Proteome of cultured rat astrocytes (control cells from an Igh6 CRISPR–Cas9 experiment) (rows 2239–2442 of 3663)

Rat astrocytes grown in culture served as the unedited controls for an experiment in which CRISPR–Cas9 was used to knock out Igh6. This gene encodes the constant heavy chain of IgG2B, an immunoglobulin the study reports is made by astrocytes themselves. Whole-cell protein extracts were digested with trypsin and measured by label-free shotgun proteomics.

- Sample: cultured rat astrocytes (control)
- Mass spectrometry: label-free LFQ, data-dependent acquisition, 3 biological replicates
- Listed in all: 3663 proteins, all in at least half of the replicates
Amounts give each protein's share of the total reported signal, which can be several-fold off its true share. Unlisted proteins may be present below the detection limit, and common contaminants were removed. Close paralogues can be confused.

- Tmem120a | 32 ppm
- Cbfb | 32 ppm
- Vcpip1 | 32 ppm
- Arfgef1 | 32 ppm
- Dbr1 | 32 ppm
- Dcun1d5 | 32 ppm
- Kif22 | 32 ppm
- Abi1 | 31 ppm
- Rbfox2 | 31 ppm
- Dnajc11 | 31 ppm
- Plekhh2 | 31 ppm
- Nol9 | 31 ppm
- Ipo8 | 31 ppm
- Csnk1d | 31 ppm
- Kif20a | 31 ppm
- Naga | 31 ppm
- Rheb | 31 ppm
- Ppp6r2 | 31 ppm
- Nup188 | 31 ppm
- Exosc5 | 31 ppm
- Lactb2 | 31 ppm
- Ak1 | 31 ppm
- Gpc6 | 31 ppm
- Rab8a | 31 ppm
- Fkbp11 | 31 ppm
- Hip1r | 31 ppm
- Pofut1 | 31 ppm
- Eri1 | 31 ppm
- Ptk2b | 31 ppm
- Ube3c | 31 ppm
- Pmf1 | 31 ppm
- Pi4kb | 31 ppm
- Hadh | 31 ppm
- Gins4 | 31 ppm
- Dpp7 | 31 ppm
- Msto1 | 31 ppm
- Smad1/Smad5 | 31 ppm
- Uba5 | 31 ppm
- Mtor | 30 ppm
- Plcd1 | 30 ppm
- Cpt1a | 30 ppm
- Xab2 | 30 ppm
- Gnl2 | 30 ppm
- Gid8 | 30 ppm
- Cops7a | 30 ppm
- Ca3 | 30 ppm
- Pfn2 | 30 ppm
- Cd9 | 30 ppm
- Kif13b | 30 ppm
- A4D0F6 (Serine/threonine-protein kinase WNK4) | 30 ppm
- Mix23 | 30 ppm
- Smpd4 | 30 ppm
- Arpc1a | 30 ppm
- Ube2r2 | 30 ppm
- Bysl | 30 ppm
- Rab34 | 30 ppm
- Prnp | 30 ppm
- Erc1 | 30 ppm
- Map2k2 | 30 ppm
- Gnai3 | 30 ppm
- Ncapd3 | 30 ppm
- Ccdc25 | 30 ppm
- Eefsec | 30 ppm
- Ntan1 | 30 ppm
- Sin3a | 30 ppm
- Plgrkt | 30 ppm
- Qsox2 | 30 ppm
- Loxl2 | 29 ppm
- Map4k4 | 29 ppm
- Col3a1 | 29 ppm
- Nipsnap3b | 29 ppm
- Ranbp9 | 29 ppm
- Selenof | 29 ppm
- Wnk1 | 29 ppm
- Cstf3 | 29 ppm
- Arid1a | 29 ppm
- Nr3c1 | 29 ppm
- Prc1 | 29 ppm
- Map1lc3b | 29 ppm
- Rwdd1 | 29 ppm
- Hdgfl3 | 29 ppm
- Map3k20 | 29 ppm
- Ppp3ca | 29 ppm, found in 2 of 3
- Srp19 | 29 ppm
- Ubxn7 | 29 ppm
- Polr2g | 29 ppm
- Sympk | 29 ppm
- Ik | 29 ppm
- Cip2a | 29 ppm
- Mtx1 | 29 ppm
- Derl1 | 29 ppm
- Hint2 | 29 ppm
- Mcmbp | 29 ppm
- Slc7a5 | 29 ppm
- Nosip | 29 ppm
- Ddx27 | 29 ppm
- Glb1 | 29 ppm
- Aak1 | 29 ppm
- Smpdl3b | 29 ppm
- Sec61gl2 | 29 ppm
- Ctbp2 | 29 ppm
- Pgghg | 28 ppm
- Thada | 28 ppm
- Eps15 | 28 ppm
- Sdf2l1 | 28 ppm
- Eif2b2 | 28 ppm
- Napg | 28 ppm
- Nras | 28 ppm
- Pnkp | 28 ppm
- Slc25a1 | 28 ppm
- Atp2c1 | 28 ppm
- Thg1l | 28 ppm
- Dhx36 | 28 ppm
- Ndufa11 | 28 ppm
- Man2b1 | 28 ppm
- Fam162a | 28 ppm
- Glmp | 28 ppm
- Nenf | 28 ppm
- Rpl34 | 28 ppm
- Stx4 | 28 ppm
- Ccnh | 28 ppm
- Wdr12 | 28 ppm
- Trappc3 | 28 ppm
- Dnajc17 | 28 ppm
- Ap2s1 | 28 ppm
- Glyr1 | 28 ppm
- Psmf1 | 28 ppm
- Ubqln4 | 28 ppm
- Llgl1 | 28 ppm
- Stambp | 28 ppm
- Osbpl8 | 28 ppm
- Psmg3 | 28 ppm
- Ciao2b | 28 ppm
- Bptf | 28 ppm
- Q5U2Q3 (Ester hydrolase C11orf54 homolog) | 28 ppm
- Kti12 | 28 ppm
- Cpsf2 | 28 ppm
- Gapvd1 | 27 ppm
- Papola | 27 ppm
- Ltbp2 | 27 ppm
- Dhrs4 | 27 ppm
- Apaf1 | 27 ppm
- Pi4k2a | 27 ppm
- Dpm1 | 27 ppm
- Sgcg | 27 ppm
- Ppp1cc | 27 ppm
- Ube2e1 | 27 ppm, found in 2 of 3
- Nle1 | 27 ppm
- LOC100911713 | 27 ppm
- Sf3b5 | 27 ppm
- Nol3 | 27 ppm
- Map7d1 | 27 ppm
- Pcid2 | 27 ppm
- Myo18a | 27 ppm
- Akt1s1 | 27 ppm
- Mrps35 | 27 ppm
- Drap1 | 27 ppm
- Mospd2 | 27 ppm
- Nudcd2 | 27 ppm
- Trip11 | 27 ppm
- Abhd12 | 27 ppm
- Sil1 | 27 ppm
- Ivd | 27 ppm
- Slc12a4 | 27 ppm
- Crlf3 | 27 ppm
- Ergic2 | 27 ppm
- Pin4 | 27 ppm
- Prpf38a | 27 ppm
- Tmx4 | 27 ppm
- Lsm12 | 27 ppm
- Ptp4a2/Ptp4a1 | 27 ppm
- Appl1 | 27 ppm
- Nub1 | 27 ppm
- Asl | 27 ppm
- Rab5a | 27 ppm
- Ddi2 | 27 ppm
- Polr2l | 27 ppm
- Gstm5 | 27 ppm
- Nubp1 | 27 ppm
- Tsen34 | 27 ppm
- Rps6ka4 | 26 ppm
- Specc1l | 26 ppm
- Hmgn5 | 26 ppm
- Amph | 26 ppm
- Smarcb1 | 26 ppm
- Mcc | 26 ppm
- Hsdl2 | 26 ppm
- Pcbp3 | 26 ppm
- Mrps22 | 26 ppm
- Pelo | 26 ppm, found in 2 of 3
- Nceh1 | 26 ppm
- Brox | 26 ppm
- Ndufs4 | 26 ppm
- Ppp1r10 | 26 ppm
- Prkag1 | 26 ppm
- Dr1 | 26 ppm
- Emg1 | 26 ppm
- Rab23 | 26 ppm
- Hbs1l | 26 ppm
- Skic2 | 26 ppm
- Mri1 | 26 ppm
- Pacs1 | 26 ppm
- Pno1 | 26 ppm
- Rfk | 26 ppm